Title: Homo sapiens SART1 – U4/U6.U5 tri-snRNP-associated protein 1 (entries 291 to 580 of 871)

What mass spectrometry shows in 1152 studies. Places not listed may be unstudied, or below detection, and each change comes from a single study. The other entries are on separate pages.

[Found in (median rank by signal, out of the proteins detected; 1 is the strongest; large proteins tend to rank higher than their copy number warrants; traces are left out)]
LP-1 cells — no. 1600 of 8100 (1 study)
iPSC-derived myoblasts — no. 1400 of 5700 (1 study)
Burkitt lymphoma tumor — no. 1200 of 4900 (1 study)
NBL-S cells — no. 1100 of 3900 (1 study)
T-REx-293 cells — no. 1500 of 7100 (2 studies, 1300 to 1700)
CD8+ T cells — no. 920 of 2600 (1 study)
HEK293T cells — no. 1300 of 5200 (47 studies, middle half 1000 to 1800)
hematopoietic stem cells — no. 1100 of 3500 (1 study)
HPB-ALL cells — no. 1000 of 3200 (1 study)
SKOV3-IP1 cells — no. 1400 of 6300 (1 study)
MRC-5 cells — no. 1300 of 4700 (2 studies, 1000 to 1500)
THP-1 cells — no. 1200 of 4400 (20 studies, middle half 1100 to 1500)
SK-N-SH cells — no. 1000 of 3300 (1 study)
Merkel cell carcinoma xenograft tumor (Homo sapiens with Mus musculus) — no. 1900 of 11000 (1 study)
hTERT RPE-1 cells — no. 1600 of 7100 (3 studies, 1100 to 2100)
MDA-MB-436 cells — no. 740 of 1600 (1 study)
HaCaT cells — no. 1400 of 5800 (5 studies, 900 to 2200)
AsPC-1 cells — no. 1400 of 5300 (2 studies, 1200 to 1500)
colorectal cancer organoids — no. 1500 of 6200 (3 studies, 890 to 1900)
H441 cells — no. 1600 of 7600 (3 studies, 760 to 2000)
MDA-MB-231 cells — no. 1200 of 4500 (37 studies, middle half 870 to 1600)
CD3+ T cells — no. 1000 of 3100 (1 study)
RMG-1 cells — no. 940 of 2500 (1 study)
HEK293T cells (Homo sapiens with Human immunodeficiency virus 2) — no. 530 of 820 (1 study)
SiHa cells (Homo sapiens with Human papillomavirus type 16) — no. 1200 of 3900 (1 study)
AMO-1 cells — no. 1200 of 3900 (2 studies, 870 to 1500)
LN-229 cells — no. 830 of 2000 (2 studies, 670 to 1000)
retinal pigment epithelium — no. 1600 of 7100 (1 study)
pancreatic neuroendocrine neoplasm — no. 1600 of 7000 (1 study)
regulatory T cells — no. 1000 of 3100 (1 study)
T47D cells — no. 1400 of 5200 (6 studies, 860 to 2200)
conventional CD4+ T cells — no. 1000 of 3000 (1 study)
HSC-6 cells — no. 1100 of 3200 (1 study)
DKFZ-BT40 cells — no. 1400 of 5600 (1 study)
endothelial cells — no. 1200 of 4300 (1 study)
Panc-1 cells — no. 1400 of 5600 (8 studies, middle half 1300 to 1600)
OPM-2 cells — no. 1700 of 8100 (1 study)
brainstem organoids — no. 1100 of 3000 (1 study)
LNCaP AI cells — no. 1600 of 6700 (1 study)
tumor pericytes — no. 1400 of 5600 (1 study)
imBMEP-A cells — no. 1100 of 3500 (1 study)
MOLT-16 cells — no. 1100 of 3400 (1 study)
MFM223 and MDA-MB-231 cells — no. 1600 of 6900 (1 study)
PC-3 cells — no. 1600 of 6400 (9 studies, middle half 1100 to 2600)
KM12SM cells — no. 1600 of 6700 (1 study)
MM.1S cells — no. 1500 of 5600 (8 studies, middle half 910 to 2100)
PEER cells — no. 1100 of 3400 (1 study)
cervical squamous cell carcinoma cells — no. 1600 of 6300 (1 study)
WM239A cells — no. 1600 of 7200 (1 study)
A549 cells (Homo sapiens with Influenza A virus) — no. 1600 of 7100 (4 studies, 780 to 1800)
intestinal organoid monolayers (Homo sapiens with microbial community) — no. 1600 of 6300 (1 study)
glioblastoma cells — no. 1600 of 6400 (5 studies, 930 to 3100)
ACH-3P cells — no. 1000 of 2600 (1 study)
epithelium overlying fibroblastic foci — no. 980 of 2500 (1 study)
medulloblastoma — no. 1700 of 7700 (2 studies, 1200 to 2200)
Calu-3 cells — no. 1700 of 7400 (2 studies, 1000 to 2400)
BxPC-3 cells — no. 1100 of 3300 (3 studies, 1100 to 1300)
A431 cells — no. 1800 of 8000 (2 studies, 1600 to 1900)
NLF cells — no. 1200 of 3600 (1 study)
ALL-SIL cells — no. 1100 of 3300 (1 study)
H460 cells — no. 1400 of 4800 (2 studies, 1100 to 1600)
LPS141 cells — no. 1600 of 6600 (1 study)
mammary xenograft tumor (Homo sapiens with Mus musculus) — no. 1800 of 8100 (1 study)
coronary artery endothelial cells — no. 1400 of 4700 (3 studies, 980 to 2000)
HEK293 cells — no. 1500 of 6000 (45 studies, middle half 1100 to 1900)
high-grade glioma — no. 1400 of 4600 (1 study)
Caco-2 cells — no. 1400 of 5200 (5 studies, 1200 to 2100)
colorectal tumor — no. 1600 of 6100 (3 studies, 1400 to 2600)
osteoblasts — no. 1700 of 7100 (1 study)
143B cells — no. 1400 of 4500 (1 study)
OMM2.5 cells — no. 1200 of 3400 (1 study)
A673 cells — no. 1600 of 5900 (2 studies, 1200 to 1900)
UM-UC-3 cells — no. 1300 of 4100 (2 studies)
iPSC-derived astrocytes (Homo sapiens with JC polyomavirus) — no. 1800 of 7600 (1 study)
HD-MB03 cells — no. 1300 of 4300 (2 studies, 1100 to 1600)
kidney tubulointerstitium — no. 1700 of 6800 (1 study)
cortical plate — no. 1000 of 2600 (1 study)
SK-N-SH cells (Homo sapiens with Japanese encephalitis virus) — no. 1200 of 3200 (1 study)
Ishikawa cells — no. 1500 of 5400 (2 studies, 880 to 2100)
HT-29 cells — no. 1700 of 7100 (6 studies, 510 to 2600)
LOUCY cells — no. 1200 of 3600 (1 study)
bladder cancer cell lines — no. 1400 of 4900 (1 study)
AGS cells — no. 1500 of 5300 (3 studies, 1400 to 2500)
A375R cells — no. 1500 of 5600 (1 study)
CuFi-5 cells — no. 1200 of 3700 (1 study)
HMy2.C1R cells — no. 1800 of 7700 (1 study)
pancreatic tumor — no. 1900 of 8200 (2 studies, 1500 to 2200)
tonsil — no. 1500 of 5000 (1 study)
liver sinusoidal endothelial cells — no. 1700 of 6800 (1 study)
NT2-D1 cells — no. 1400 of 4800 (1 study)
H1975 cells — no. 1100 of 3000 (1 study)
DLD-1 cells — no. 1300 of 3800 (9 studies, middle half 1200 to 1900)
LM3 cells — no. 1500 of 5300 (1 study)
trophectoderm-like cells — no. 2000 of 8600 (1 study)
SK-N-SH cells (Homo sapiens with West Nile virus) — no. 1200 of 3200 (1 study)
pancreatic cancer cell lines — no. 1300 of 3500 (1 study)
GAMG cells — no. 1800 of 7000 (2 studies, 1200 to 2400)
A2780 cells — no. 1700 of 6100 (4 studies, 780 to 1900)
iPSC-derived cardiac cells — no. 1800 of 6800 (1 study)
KARPAS-45 cells — no. 1300 of 3400 (1 study)
WPMY-1 cells — no. 1200 of 3100 (1 study)
NT2 cells — no. 1700 of 6100 (2 studies, 960 to 2400)
H1688 cells — no. 1000 of 2200 (1 study)
HPAC cells — no. 1400 of 4300 (2 studies, 1300 to 1600)
A1847 cells — no. 1500 of 4400 (1 study)
HepG2 cells — no. 1700 of 6000 (20 studies, middle half 1200 to 2400)
THP-1 cells (Homo sapiens with Semliki Forest virus) — no. 1600 of 4900 (1 study)
RPTEC/TERT1 cells — no. 1300 of 3300 (2 studies, 1000 to 1600)
T cells — no. 1400 of 4000 (5 studies, 1100 to 2000)
SK-N-BE(2)-C cells — no. 1500 of 4700 (1 study)
ARPE-19 cells — no. 1800 of 6600 (2 studies, 680 to 2900)
patient-derived glioblastoma cells — no. 1400 of 4100 (1 study)
metastatic pancreatic ductal adenocarcinoma tumor — no. 1900 of 7000 (1 study)
SK-OV-3 cells — no. 1400 of 3900 (5 studies, 490 to 2600)
SW48 cells — no. 1300 of 3400 (1 study)
lung — no. 1900 of 7300 (4 studies, 1200 to 3300)
OKF6/TERT1 cells — no. 1400 of 4100 (1 study)
A549 cells (Homo sapiens with Influenza B virus) — no. 1600 of 5300 (1 study)
BT-474 cells — no. 1700 of 5800 (4 studies, 780 to 2300)
cerebral organoids — no. 1700 of 5700 (8 studies, middle half 1300 to 1900)
GP2d cells — no. 1800 of 6200 (1 study)
HepAD38 cells — no. 1500 of 4400 (1 study)
Huh1 cells — no. 1700 of 5900 (2 studies, 1500 to 2000)
granulosa cells — no. 1600 of 5200 (2 studies, 1600 to 1700)
induced neurons — no. 1900 of 6700 (4 studies, 1200 to 2800)
BPH1 cells — no. 900 of 1600 (1 study)
thymus — no. 1300 of 3100 (1 study)
AC16 cells — no. 1800 of 6500 (2 studies, 1600 to 2000)
iPSC-derived cardiomyocytes — no. 1800 of 6100 (6 studies, 1300 to 3200)
glioblastoma primary cells — no. 1300 of 3200 (1 study)
BLM cells — no. 2000 of 7700 (1 study)
pluripotent stem cells — no. 1700 of 5600 (1 study)
Ramos cells — no. 1500 of 4500 (5 studies, 1400 to 2500)
A-498 cells — no. 1700 of 5300 (2 studies, 1400 to 2000)
DKFZ-BT66 cells — no. 1800 of 5700 (1 study)
ovarian tumor — no. 2000 of 7300 (3 studies, 1600 to 2600)
NCI-H1975 cells — no. 1700 of 5500 (2 studies, 1500 to 2000)
LNCaP cells — no. 1800 of 6000 (7 studies, 760 to 2800)
NB1 cells — no. 2100 of 8300 (2 studies, 910 to 3400)
HFF-1 cells (Homo sapiens with Human betaherpesvirus 5) — no. 1700 of 5100 (1 study)
RD cells — no. 2100 of 7700 (2 studies, 1200 to 2900)
melanoma — no. 2000 of 7300 (3 studies, 2000 to 2100)
BE(2)-C cells — no. 1700 of 5400 (2 studies, 1700 to 1800)
brain microvascular endothelial cells — no. 1600 of 4900 (5 studies, 1000 to 1900)
NCI-H838 cells — no. 1300 of 3100 (1 study)
LN-18 cells — no. 1100 of 2300 (1 study)
Capan-2 cells — no. 1400 of 3700 (2 studies, 1300 to 1600)
lung adenocarcinoma cells — no. 2000 of 7100 (2 studies, 350 to 3600)
umbilical vein endothelial cells — no. 1500 of 4100 (6 studies, 520 to 2600)
midbrain organoids — no. 1600 of 4400 (2 studies, 1500 to 1600)
iPSC-derived endothelial cells — no. 2000 of 6700 (1 study)
pancreatic cancer cells — no. 1900 of 6300 (3 studies, 880 to 2300)
DU145 cells — no. 1900 of 6200 (2 studies)
dental pulp stem cells — no. 1600 of 4400 (1 study)
OCI cells — no. 1300 of 2900 (1 study)
monocytes — no. 1400 of 3400 (2 studies, 1000 to 1800)
SUIT-2 cells — no. 1200 of 2300 (2 studies, 1000 to 1300)
kidney endothelial cells — no. 2300 of 8500 (1 study)
iPSC-derived microglia — no. 2000 of 6700 (2 studies, 1100 to 2900)
synovial fibroblasts — no. 1600 of 4100 (2 studies, 700 to 2400)
chronic lymphocytic leukemia cells — no. 1500 of 3800 (3 studies, 1200 to 2000)
U251 cells — no. 1800 of 5400 (3 studies, 1600 to 1800)
cancer-associated fibroblasts — no. 2000 of 6700 (2 studies, 1300 to 2700)
RT-112 cells — no. 1200 of 2600 (2 studies, 860 to 1600)
BEAS-2B cells — no. 1800 of 5100 (2 studies, 1700 to 1800)
QH cells — no. 1500 of 3500 (1 study)
dermal lymphatic endothelial cells — no. 1700 of 4600 (1 study)
C3A cells — no. 1400 of 3400 (1 study)
MCF10A cells — no. 1800 of 5600 (9 studies, middle half 1800 to 2100)
SCC61 cells — no. 1400 of 3300 (1 study)
MEG-01 cells — no. 2100 of 7300 (2 studies, 2000 to 2200)
enteroids — no. 2000 of 6300 (1 study)
iPSC-derived cardiomyocyte differentiation culture — no. 1600 of 4400 (1 study)
ES-2 cells — no. 1700 of 4800 (1 study)
RPE1 cells — no. 1700 of 4600 (3 studies, 1600 to 2400)
brain endothelial cells — no. 2300 of 8500 (1 study)
trophoblast stem cells — no. 1800 of 5200 (2 studies, 1200 to 2400)
THP-1 cells (Homo sapiens with Mycobacterium marinum) — no. 1400 of 3100 (1 study)
oral squamous cell carcinoma tissue — no. 1000 of 1700 (1 study)
medulloblastoma tumor — no. 2300 of 8300 (1 study)
NCI-H660 cells — no. 2500 of 9500 (1 study)
prostate tumor orthograft (Homo sapiens with Mus musculus) — no. 1400 of 3000 (1 study)
1411H cells — no. 1200 of 2100 (1 study)
HFF-1 cells — no. 1900 of 5400 (3 studies, 1400 to 2900)
colon cancer cells — no. 2000 of 6100 (1 study)
keratinocytes — no. 1700 of 4200 (3 studies, 990 to 1800)
dermal fibroblasts — no. 2000 of 5800 (6 studies, 1600 to 3600)
lung endothelial cells — no. 2400 of 8500 (1 study)
breast tumor — no. 1800 of 4600 (5 studies, 1100 to 1900)
ChiPS4 cells — no. 1600 of 3900 (1 study)
A431/CCKBR cells — no. 1500 of 3500 (1 study)
iPSC-derived midbrain progenitor cells — no. 2100 of 6700 (1 study)
SNU-387 cells — no. 2100 of 6300 (2 studies, 2000 to 2200)
SW1463 cells — no. 2400 of 8600 (1 study)
patient-derived tumoroids — no. 2100 of 6600 (1 study)
iPSC-derived dopaminergic neurons — no. 2500 of 8800 (1 study)
QBI-293 cells — no. 2200 of 7000 (1 study)
HMEC-1 cells — no. 1500 of 3300 (1 study)
lung microvascular endothelial cells — no. 1800 of 4600 (1 study)
HUVEC — no. 2100 of 6500 (5 studies, 1400 to 2500)
H226 cells — no. 1500 of 3100 (1 study)
liver spheroids — no. 2000 of 5900 (1 study)
MNT-1 cells — no. 2000 of 5800 (2 studies, 1100 to 2900)
MO3.13 cells — no. 1100 of 1700 (3 studies, 780 to 1700)
pancreatic islets — no. 1900 of 5200 (2 studies, 1100 to 2700)
HK-2 cells — no. 1800 of 4600 (2 studies, 1700 to 2000)
pancreatic tumor epithelium — no. 1500 of 3200 (1 study)
stem cell-derived cardiomyocyte aggregates — no. 1700 of 4000 (1 study)
hepatocytes — no. 1900 of 5200 (2 studies, 1800 to 2100)
iPSC-derived neurons — no. 2200 of 6800 (6 studies, 1100 to 4100)
synovial membrane — no. 2200 of 7000 (1 study)
NCI-H1650 cells — no. 1600 of 3300 (1 study)
skin-derived mast cells — no. 1700 of 4100 (1 study)
prostate cancer organoids — no. 2300 of 7100 (1 study)
Huh-7 Lunet cells — no. 1400 of 2700 (1 study)
BT40 cells — no. 1900 of 4600 (1 study)
SU-DIPGXIII cells — no. 1400 of 2600 (1 study)
neuroepithelial stem cells — no. 1600 of 3200 (1 study)
blastocyst — no. 2100 of 5800 (1 study)
Caki-1 cells — no. 1400 of 2800 (2 studies, 1300 to 1600)
hepatic stellate cells — no. 2200 of 6400 (1 study)
placenta barrier model — no. 2300 of 7000 (1 study)
intermediate monocytes — no. 1800 of 4100 (1 study)
SK-MEL-2 cells — no. 2200 of 6600 (1 study)
HPAF-II cells — no. 1400 of 2700 (3 studies, 1200 to 1600)
H4 neuroglioma cells — no. 1600 of 3500 (1 study)
metastatic tumor — no. 1300 of 2100 (1 study)
HCT-15 cells — no. 2100 of 5900 (2 studies, 2000 to 2200)
NIH:OVCAR-3 cells — no. 1900 of 4900 (1 study)
skin tumor — no. 2200 of 6500 (1 study)
kidney organoids — no. 1700 of 3800 (2 studies, 1400 to 2100)
ECRF24 cells — no. 1600 of 3300 (1 study)
IGROV1 cells — no. 2000 of 5200 (1 study)
HPDE cells — no. 1400 of 2500 (1 study)
UPMM3 cells — no. 1600 of 3200 (1 study)
endothelial colony forming cells — no. 2600 of 8300 (1 study)
kidney — no. 2300 of 6400 (1 study)
HEL cells — no. 2100 of 5500 (1 study)
diffuse intrinsic pontine glioma cells — no. 1500 of 2600 (1 study)
cortical organoids — no. 2000 of 4900 (4 studies, 810 to 2400)
Ewing sarcoma cells — no. 2400 of 7300 (1 study)
umbilical cord blood — no. 1300 of 2200 (1 study)
ovarian carcinoma — no. 1900 of 4400 (1 study)
JHOC-5 cells — no. 2400 of 6900 (2 studies, 2300 to 2500)
A549-ACE2 cells (Homo sapiens with Severe acute respiratory syndrome-related coronavirus) — no. 2200 of 5700 (1 study)
skin fibroblasts — no. 1900 of 4400 (7 studies, 640 to 2500)
92-1 cells — no. 1600 of 2900 (1 study)
craniopharyngioma — no. 1700 of 3600 (1 study)
meibomian gland carcinoma cells — no. 1800 of 3800 (1 study)
RERF-LC-KJ cells — no. 1700 of 3300 (1 study)
cardiac endothelial cells — no. 2700 of 8400 (1 study)
iPSC-derived podocytes — no. 1700 of 3400 (1 study)
PL45 cells — no. 1500 of 2500 (1 study)
aortic endothelial cells — no. 2300 of 6100 (2 studies, 2000 to 2600)
low-density neutrophils — no. 1700 of 3200 (1 study)
bone marrow mesenchymal stromal cells — no. 2000 of 4800 (2 studies, 1600 to 2500)
EGI-1 cells — no. 2200 of 5800 (1 study)
esophagus — no. 2300 of 5800 (3 studies, 1900 to 2600)
KGN cells — no. 1900 of 4100 (3 studies, 1700 to 2600)
peripheral blood leukocytes — no. 1900 of 4100 (1 study)
gingival fibroblasts (Homo sapiens with Human alphaherpesvirus 1) — no. 2100 of 5200 (1 study)
pancreatic duct-like organoids — no. 2100 of 5200 (2 studies, 1400 to 2900)
intrahepatic cholangiocarcinoma cell lines — no. 1500 of 2700 (1 study)
jejunal enteroids — no. 2500 of 6700 (1 study)
frontal lobe — no. 1600 of 3000 (1 study)
bronchial epithelial cells — no. 1800 of 3600 (2 studies, 1200 to 2400)
HEK293A cells — no. 2000 of 4400 (1 study)
CD8+ T cell clones — no. 1600 of 2800 (1 study)
liver endothelial cells — no. 2800 of 8400 (1 study)
OVSAHO cells — no. 2100 of 5000 (1 study)
trophectoderm stem cells — no. 1700 of 3000 (1 study)
iPSC-derived astrocytes — no. 2500 of 6800 (4 studies, 1800 to 3000)
CaOV3 cells — no. 2200 of 5000 (1 study)
myoblasts (Homo sapiens with Zika virus) — no. 1800 of 3300 (1 study)
prefrontal cortex — no. 2800 of 8500 (1 study)
lung tumor — no. 2100 of 4700 (5 studies, 1900 to 3200)
iPSC-derived macrophages — no. 2200 of 5300 (3 studies, 2000 to 3500)
bone marrow stromal stem cells — no. 1900 of 3700 (1 study)
colon — no. 2000 of 4400 (5 studies, 560 to 2600)
kidney tubules — no. 2200 of 5000 (1 study)
VL-17A cells — no. 2400 of 6100 (1 study)
ACHN cells — no. 1800 of 3400 (1 study)
Tig120 fibroblasts — no. 1800 of 3500 (1 study)
N/TERT keratinocytes — no. 2100 of 4700 (1 study)
jejunal enterocytes — no. 2400 of 6200 (1 study)
SK-MEL-239 cells — no. 2100 of 4700 (1 study)
brain organoids (Homo sapiens with Oropouche virus) — no. 2200 of 5200 (1 study)
blood outgrowth endothelial cells — no. 2800 of 8300 (1 study)
myoblasts — no. 1800 of 3400 (1 study)
SW1710 cells — no. 1600 of 2500 (1 study)